# At3g16530, Lectin-like protein At3g16530 in Arabidopsis thaliana

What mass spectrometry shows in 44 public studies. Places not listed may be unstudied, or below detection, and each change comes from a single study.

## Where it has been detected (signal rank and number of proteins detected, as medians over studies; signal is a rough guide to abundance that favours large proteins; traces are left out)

* leaf epidermis (Arabidopsis thaliana with Fusarium graminearum)  #150 of 3600 (1 study)
* leaf epidermis  #160 of 3700 (1 study)
* leaf  #500 of 2600 (7 studies, 230 to 1500)
* leaf trichomes  #340 of 940 (1 study)
* shoot  #840 of 4400 (5 studies, 560 to 2200)
* seedling (Arabidopsis thaliana with Actinacidiphila bryophytorum)  #640 of 2400 (1 study)
* whole plant  #900 of 4600 (5 studies, 640 to 2100)
* seedling (Arabidopsis thaliana with Actinacidiphila cocklensis)  #740 of 2400 (1 study)
* root  #1100 of 4800 (5 studies, 79 to 3000)
* rosette  #1000 of 3800 (3 studies, 790 to 1400)
* seedling  #1200 of 4500 (12 studies, middle half 680 to 1700)
* phyllosphere (Methylobacterium extorquens with Arabidopsis thaliana)  #1300 of 2200 (1 study)
* seed  #2900 of 7800 (1 study)

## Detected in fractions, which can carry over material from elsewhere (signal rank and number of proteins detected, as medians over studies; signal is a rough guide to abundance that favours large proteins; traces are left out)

* leaf apoplast, apoplastic fluid (Arabidopsis thaliana with Albugo candida)  #4 of 2000 (1 study)
* leaf apoplast, apoplastic fluid (Arabidopsis thaliana with Albugo laibachii)  #22 of 2000 (1 study)
* rosette, apoplast  #33 of 820 (1 study)
* leaf apoplast, apoplastic fluid  #61 of 1400 (2 studies, 23 to 99)
* leaf, apoplastic fluid  #230 of 1300 (1 study)

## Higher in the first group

* rosette leaves of hydroponically grown Arabidopsis thaliana Col-0 plants | simultaneous copper and iron deficiency vs control | quantified only in Cu+Fe deficiency (n=4)
* leaves of Arabidopsis thaliana plants | hypk-1 mutant vs wild type | 2.5x (n=3)
* leaves of Arabidopsis thaliana plants | hypk-3 mutant vs wild type | 2.5x (n=3)
* leaves of Arabidopsis thaliana | amiNAA10 knockdown vs wild type | 2.5x (n=3)
* leaves of Arabidopsis thaliana | amiNAA15 knockdown vs wild type | 1.5x (n=3)
* leaves of 28-day-old Arabidopsis thaliana plants | pNHP1 line vs wild type | 2.1x (n=3)
* leaves of 28-day-old Arabidopsis thaliana plants | pNHP2 line vs wild type | 2.4x (n=3)
* apoplastic fluid from leaves of Arabidopsis thaliana | Albugo candida Nc2 infection (10 days) vs uninfected | 19x (n=3)
* whole seedlings of Arabidopsis thaliana Col-0 grown 3 days in the dark | 72 h white light vs 0 h (etiolated) | 2.2x (n=3)
* whole seedlings of Arabidopsis thaliana Col-0 grown 3 days in the dark | 96 h white light vs 0 h (etiolated) | 2.3x (n=3)
* 12-day-old Arabidopsis thaliana seedlings | snap33-1 mutant vs wild type | 3.3x (n=3)
* whole Arabidopsis thaliana plants | var1-1 mutant vs wild type, under cold stress at 12 °C | 1.7x (n=3)
* shoots of 14-day-old Arabidopsis thaliana seedlings grown on MS Gelzan plates | proUBQ10::sfGFP-MfnG (OMY-producing) vs wild type | 2.1x (n=3)

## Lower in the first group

* leaves of hydroponically grown Arabidopsis thaliana plants carrying dexamethasone-inducible HvCKX2 (DEX:CKX) | cold (5 °C, 7 days) in the dark vs 20 °C at standard light, both with dexamethasone | 2x
* apoplastic cell wall-associated proteins extracted with CaCl2 from rosettes of Arabidopsis thaliana accession Col-0 | cold acclimation vs non-acclimated | 1.6x (n=4)
* seedlings of Arabidopsis thaliana Col-0 | 150 mM NaCl for 2 days vs untreated, in Col-0 | 3.2x (n=3)
* whole Arabidopsis thaliana plants | var1-1 mutant vs wild type, at 22 °C | 1.7x (n=3)
* Arabidopsis thaliana Col-0 plants | nitrogen starvation vs control with nitrogen | 1.7x (n=4)
* Arabidopsis thaliana plants | carbon starvation vs control with carbon, in atg5 knockout | 1.6x (n=4)
* Arabidopsis thaliana plants | nitrogen starvation vs control with nitrogen, in atg5 knockout | 1.9x (n=4)
* Arabidopsis thaliana plants | carbon starvation vs control with carbon, in atg7 knockout | 1.6x (n=4); this study has 3 more such comparisons